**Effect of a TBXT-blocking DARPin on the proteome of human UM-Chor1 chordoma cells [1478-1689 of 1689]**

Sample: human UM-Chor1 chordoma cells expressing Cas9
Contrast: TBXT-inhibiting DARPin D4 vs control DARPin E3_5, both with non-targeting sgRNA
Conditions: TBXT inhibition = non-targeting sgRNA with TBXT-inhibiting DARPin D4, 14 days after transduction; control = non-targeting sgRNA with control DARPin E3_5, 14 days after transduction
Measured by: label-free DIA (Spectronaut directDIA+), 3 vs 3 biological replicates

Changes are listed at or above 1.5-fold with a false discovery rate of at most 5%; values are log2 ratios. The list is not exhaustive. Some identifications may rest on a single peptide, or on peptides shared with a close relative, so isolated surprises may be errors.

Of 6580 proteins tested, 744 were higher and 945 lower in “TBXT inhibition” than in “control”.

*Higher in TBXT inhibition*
gene,protein,log2 ratio,replicates agreeing
ELOVL1,Very long chain fatty acid elongase 1,+0.6,3/3
PPP1R18,Phostensin,+0.6,3/3
HPCAL1,Hippocalcin-like protein 1,+0.6,3/3
UTP25,U3 small nucleolar RNA-associated protein 25 homolog,+0.6,3/3
ACADSB,"Short/branched chain specific acyl-CoA dehydrogenase, mitochondrial",+0.6,3/3
RNASEH1,Ribonuclease H1,+0.6,3/3
RASA1,Ras GTPase-activating protein 1,+0.6,3/3
RUSC2,AP-4 complex accessory subunit RUSC2,+0.6,3/3
APBB1,Amyloid beta precursor protein binding family B member 1,+0.6,3/3
ERGIC2,Endoplasmic reticulum-Golgi intermediate compartment protein 2,+0.6,3/3
RCC1L,RCC1-like G exchanging factor-like protein,+0.6,3/3
ABHD4,(Lyso)-N-acylphosphatidylethanolamine lipase,+0.6,3/3
YIPF1,Protein YIPF1,+0.6,3/3
GALNS,N-acetylgalactosamine-6-sulfatase,+0.6,3/3
TK2,"Thymidine kinase 2, mitochondrial",+0.6,3/3
CS,"Citrate synthase, mitochondrial",+0.6,3/3
MCU,"Calcium uniporter protein, mitochondrial",+0.6,3/3
FAM162A,Protein FAM162A,+0.6,3/3
TMEM160,Transmembrane protein 160,+0.6,3/3
MED13,Mediator of RNA polymerase II transcription subunit 13,+0.6,3/3
SH2D4A,SH2 domain-containing protein 4A,+0.6,3/3
MAN2A1,Alpha-mannosidase 2,+0.6,3/3
MYCBP2,E3 ubiquitin-protein ligase MYCBP2,+0.6,3/3
TMPPE,Transmembrane protein with metallophosphoesterase domain,+0.6,3/3
C2CD2L,Phospholipid transfer protein C2CD2L,+0.6,3/3
DST,Dystonin,+0.6,3/3
FNDC3B,Fibronectin type III domain-containing protein 3B,+0.6,3/3

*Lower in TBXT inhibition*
gene name,name,log2 ratio,replicates agreeing
USP24,Ubiquitin carboxyl-terminal hydrolase 24,-0.7,3/3
TOMM40L,Mitochondrial import receptor subunit TOM40B,-0.7,3/3
TMEM97,Sigma intracellular receptor 2,-0.7,3/3
BCL10,B-cell lymphoma/leukemia 10,-0.7,3/3
RPS6KB1,Ribosomal protein S6 kinase beta-1,-0.7,3/3
HNMT,Histamine N-methyltransferase,-0.7,3/3
PYCR3,Pyrroline-5-carboxylate reductase 3,-0.7,3/3
GMPPA,Mannose-1-phosphate guanylyltransferase regulatory subunit alpha,-0.7,3/3
ALG12,"Dol-P-Man:Man(7)GlcNAc(2)-PP-Dol alpha-1,6-mannosyltransferase",-0.7,3/3
ERF,ETS domain-containing transcription factor ERF,-0.7,3/3
PIGN,GPI ethanolamine phosphate transferase 1,-0.7,3/3
RNPEP,Aminopeptidase B,-0.7,3/3
CBX1,Chromobox protein homolog 1,-0.7,3/3
ARRB1,Beta-arrestin-1,-0.7,3/3
TUBB8,Tubulin beta-8 chain,-0.7,3/3
CHMP5,Charged multivesicular body protein 5,-0.7,3/3
HIP1,Huntingtin-interacting protein 1,-0.7,3/3
CDK1,Cyclin-dependent kinase 1,-0.7,3/3
AMPD2,AMP deaminase 2,-0.7,3/3
DOK1,Docking protein 1,-0.7,3/3
LLGL1,Lethal(2) giant larvae protein homolog 1,-0.7,3/3
MRTFA,Myocardin-related transcription factor A,-0.7,3/3
LPP,Lipoma-preferred partner,-0.7,3/3
CDK5,Cyclin-dependent kinase 5,-0.7,3/3
MTPN,Myotrophin,-0.7,3/3
YWHAH,14-3-3 protein eta,-0.7,3/3
TRAPPC9,Trafficking protein particle complex subunit 9,-0.7,3/3
TMEM175,Endosomal/lysosomal proton channel TMEM175,-0.7,3/3
NBR1,Next to BRCA1 gene 1 protein,-0.7,3/3
SMAD4,Mothers against decapentaplegic homolog 4,-0.7,3/3
AKT3,RAC-gamma serine/threonine-protein kinase,-0.7,3/3
GNG5,Guanine nucleotide-binding protein G(I)/G(S)/G(O) subunit gamma-5,-0.7,3/3
ITGB2,Integrin beta-2,-0.7,3/3
AHNAK,Neuroblast differentiation-associated protein AHNAK,-0.7,3/3
DYNLL2,"Dynein light chain 2, cytoplasmic",-0.7,3/3
CAD,Multifunctional protein CAD,-0.7,3/3
ZNF787,Zinc finger protein 787,-0.7,3/3
NINJ1,Ninjurin-1,-0.7,3/3
STK38L,Serine/threonine-protein kinase 38-like,-0.7,3/3
S100A10,Protein S100-A10,-0.7,3/3
EHD2,EH domain-containing protein 2,-0.7,3/3
TACC1,Transforming acidic coiled-coil-containing protein 1,-0.7,3/3
DLG5,Disks large homolog 5,-0.7,3/3
TRIM24,Transcription intermediary factor 1-alpha,-0.7,3/3
SWAP70,Switch-associated protein 70,-0.7,3/3
LRP8,Low-density lipoprotein receptor-related protein 8,-0.7,3/3
ACTN1,Alpha-actinin-1,-0.7,3/3
HACE1,E3 ubiquitin-protein ligase HACE1,-0.7,3/3
ATXN3,Ataxin-3,-0.7,3/3
LANCL1,Glutathione S-transferase LANCL1,-0.7,3/3
MAP2K5,Dual specificity mitogen-activated protein kinase kinase 5,-0.7,3/3
CAPZA2,F-actin-capping protein subunit alpha-2,-0.7,3/3
DYNC1LI2,Cytoplasmic dynein 1 light intermediate chain 2,-0.7,3/3
BLOC1S5,Biogenesis of lysosome-related organelles complex 1 subunit 5,-0.7,3/3
SEC61A2,Protein transport protein Sec61 subunit alpha isoform 2,-0.7,3/3
PCM1,Pericentriolar material 1 protein,-0.7,3/3
ZYX,Zyxin,-0.7,3/3
DDX19B,ATP-dependent RNA helicase DDX19B,-0.7,3/3
LGALS8,Galectin-8,-0.7,3/3
MICALL2,MICAL-like protein 2,-0.7,3/3
PRELP,Prolargin,-0.7,3/3
UVRAG,UV radiation resistance-associated gene protein,-0.7,3/3
RNF31,E3 ubiquitin-protein ligase RNF31,-0.7,3/3
NOL3,Nucleolar protein 3,-0.7,3/3
TBC1D24,TBC1 domain family member 24,-0.7,3/3
SNX4,Sorting nexin-4,-0.7,3/3
PGM3,Phosphoacetylglucosamine mutase,-0.6,3/3
CEP131,Centrosomal protein of 131 kDa,-0.6,3/3
CHAMP1,Chromosome alignment-maintaining phosphoprotein 1,-0.6,3/3
PPFIBP1,Liprin-beta-1,-0.6,3/3
TRIM38,E3 ubiquitin-protein ligase TRIM38,-0.6,3/3
PGK1,Phosphoglycerate kinase 1,-0.6,3/3
COMMD5,COMM domain-containing protein 5,-0.6,3/3
XPNPEP1,Xaa-Pro aminopeptidase 1,-0.6,3/3
XXYLT1,Xyloside xylosyltransferase 1,-0.6,3/3
WDR83,WD repeat domain-containing protein 83,-0.6,3/3
AMACR,Alpha-methylacyl-CoA racemase,-0.6,3/3
C11orf54,Ester hydrolase C11orf54,-0.6,3/3
PRAG1,Inactive tyrosine-protein kinase PRAG1,-0.6,3/3
AKR7A2,Aflatoxin B1 aldehyde reductase member 2,-0.6,3/3
RNASEH2A,Ribonuclease H2 subunit A,-0.6,3/3
GLCCI1,Glucocorticoid-induced transcript 1 protein,-0.6,3/3
PPIP5K2,Inositol hexakisphosphate and diphosphoinositol-pentakisphosphate kinase 2,-0.6,3/3
TMEM263,Transmembrane protein 263,-0.6,3/3
TBP,TATA-box-binding protein,-0.6,3/3
ZNF512B,Zinc finger protein 512B,-0.6,3/3
GNB2,Guanine nucleotide-binding protein G(I)/G(S)/G(T) subunit beta-2,-0.6,3/3
CCDC9,Coiled-coil domain-containing protein 9,-0.6,3/3
PTPRA,Receptor-type tyrosine-protein phosphatase alpha,-0.6,3/3
ABTB2,Ankyrin repeat and BTB/POZ domain-containing protein 2,-0.6,3/3
VTA1,Vacuolar protein sorting-associated protein VTA1 homolog,-0.6,3/3
XPC,DNA repair protein complementing XP-C cells,-0.6,3/3
PYGL,"Glycogen phosphorylase, liver form",-0.6,3/3
RILPL1,RILP-like protein 1,-0.6,3/3
PDLIM5,PDZ and LIM domain protein 5,-0.6,3/3
ASNS,Asparagine synthetase [glutamine-hydrolyzing],-0.6,3/3
SPTBN1,"Spectrin beta chain, non-erythrocytic 1",-0.6,3/3
CRYL1,Lambda-crystallin homolog,-0.6,3/3
ABI2,Abl interactor 2,-0.6,3/3
GPN3,GPN-loop GTPase 3,-0.6,3/3
KIFBP,KIF-binding protein,-0.6,3/3
RRAGA,Ras-related GTP-binding protein A,-0.6,3/3
MAGED2,Melanoma-associated antigen D2,-0.6,3/3
DCP1A,mRNA-decapping enzyme 1A,-0.6,3/3
BPNT1,"3'(2'),5'-bisphosphate nucleotidase 1",-0.6,3/3
NOCT,Nocturnin,-0.6,3/3
CORO7,Coronin-7,-0.6,3/3
IQSEC1,IQ motif and SEC7 domain-containing protein 1,-0.6,3/3
SAAL1,Protein SAAL1,-0.6,3/3
BLVRB,Flavin reductase (NADPH),-0.6,3/3
CSPG4,Chondroitin sulfate proteoglycan 4,-0.6,3/3
RHBDD2,Rhomboid domain-containing protein 2,-0.6,3/3
SPTAN1,"Spectrin alpha chain, non-erythrocytic 1",-0.6,3/3
AARS1,"Alanine--tRNA ligase, cytoplasmic",-0.6,3/3
HDGFL2,Hepatoma-derived growth factor-related protein 2,-0.6,3/3
AKR1A1,Aldo-keto reductase family 1 member A1,-0.6,3/3
RRM2B,Ribonucleoside-diphosphate reductase subunit M2 B,-0.6,3/3
ARAP1,"Arf-GAP with Rho-GAP domain, ANK repeat and PH domain-containing protein 1",-0.6,3/3
OXSR1,Serine/threonine-protein kinase OSR1,-0.6,3/3
PML,Protein PML,-0.6,3/3
SLC35F5,Solute carrier family 35 member F5,-0.6,3/3
NUDT5,ADP-sugar pyrophosphatase,-0.6,3/3
PLCG1,"1-phosphatidylinositol 4,5-bisphosphate phosphodiesterase gamma-1",-0.6,3/3
RAD51C,DNA repair protein RAD51 homolog 3,-0.6,3/3
RAD21,Double-strand-break repair protein rad21 homolog,-0.6,3/3
TRAF2,TNF receptor-associated factor 2,-0.6,3/3
RFC3,Replication factor C subunit 3,-0.6,3/3
RNASEL,2-5A-dependent ribonuclease,-0.6,3/3
SLC25A40,Mitochondrial glutathione transporter SLC25A40,-0.6,3/3
PCYOX1L,Prenylcysteine oxidase 1-like,-0.6,3/3
ISOC1,Isochorismatase domain-containing protein 1,-0.6,3/3
GSN,Gelsolin,-0.6,3/3
SHISA4,Protein shisa-4,-0.6,2/2
NLRP1,"NACHT, LRR and PYD domains-containing protein 1",-0.6,3/3
FLOT2,Flotillin-2,-0.6,3/3
SLC44A2,Choline transporter-like protein 2,-0.6,3/3
IRS1,Insulin receptor substrate 1,-0.6,3/3
NR2C2AP,Nuclear receptor 2C2-associated protein,-0.6,3/3
TAPBP,Tapasin,-0.6,3/3
SLC25A4,ADP/ATP translocase 1,-0.6,3/3
ZWILCH,Protein zwilch homolog,-0.6,3/3
NFIC,Nuclear factor 1 C-type,-0.6,3/3
RAP2B,Ras-related protein Rap-2b,-0.6,3/3
APH1B,Gamma-secretase subunit APH-1B,-0.6,3/3
MAPRE2,Microtubule-associated protein RP/EB family member 2,-0.6,3/3
WRNIP1,ATPase WRNIP1,-0.6,3/3
GET3,ATPase GET3,-0.6,3/3
THYN1,Thymocyte nuclear protein 1,-0.6,3/3
RAB28,Ras-related protein Rab-28,-0.6,3/3
UBE2L6,Ubiquitin/ISG15-conjugating enzyme E2 L6,-0.6,3/3
DIS3L2,DIS3-like exonuclease 2,-0.6,3/3
NUMA1,Nuclear mitotic apparatus protein 1,-0.6,3/3
RP2,Protein XRP2,-0.6,3/3
EZR,Ezrin,-0.6,3/3
SMARCA2,SWI/SNF-related matrix-associated actin-dependent regulator of chromatin subfamily A member 2,-0.6,3/3
NUDT14,Uridine diphosphate glucose pyrophosphatase NUDT14,-0.6,3/3
NUDT1,Oxidized purine nucleoside triphosphate hydrolase,-0.6,3/3
ASAP2,"Arf-GAP with SH3 domain, ANK repeat and PH domain-containing protein 2",-0.6,3/3
CTBP1,C-terminal-binding protein 1,-0.6,3/3
KLC4,Kinesin light chain 4,-0.6,3/3
LAMA4,Laminin subunit alpha-4,-0.6,3/3
MTFP1,Mitochondrial fission process protein 1,-0.6,3/3
NADSYN1,Glutamine-dependent NAD(+) synthetase,-0.6,3/3
SOWAHA,Ankyrin repeat domain-containing protein SOWAHA,-0.6,3/3
RBSN,Rabenosyn-5,-0.6,3/3
SEPTIN8,Septin-8,-0.6,3/3
MVD,Diphosphomevalonate decarboxylase,-0.6,3/3
AP1S2,AP-1 complex subunit sigma-2,-0.6,3/3
FHIP2A,FHF complex subunit HOOK interacting protein 2A,-0.6,3/3
TCEA1,Transcription elongation factor A protein 1,-0.6,3/3
TRIM25,E3 ubiquitin/ISG15 ligase TRIM25,-0.6,3/3
RNF130,E3 ubiquitin-protein ligase RNF130,-0.6,3/3
PSMB8,Proteasome subunit beta type-8,-0.6,3/3
RHBDF1,Inactive rhomboid protein 1,-0.6,3/3
GOLIM4,Golgi integral membrane protein 4,-0.6,3/3
RPA3,Replication protein A 14 kDa subunit,-0.6,3/3
UBA1,Ubiquitin-like modifier-activating enzyme 1,-0.6,3/3
RBBP9,Serine hydrolase RBBP9,-0.6,3/3
TRUB1,Pseudouridylate synthase TRUB1,-0.6,3/3
RFC4,Replication factor C subunit 4,-0.6,3/3
LPIN1,Phosphatidate phosphatase LPIN1,-0.6,3/3
SEPHS2,"Selenide, water dikinase 2",-0.6,3/3
PSIP1,PC4 and SFRS1-interacting protein,-0.6,3/3
CTIF,CBP80/20-dependent translation initiation factor,-0.6,3/3
WDR91,WD repeat-containing protein 91,-0.6,3/3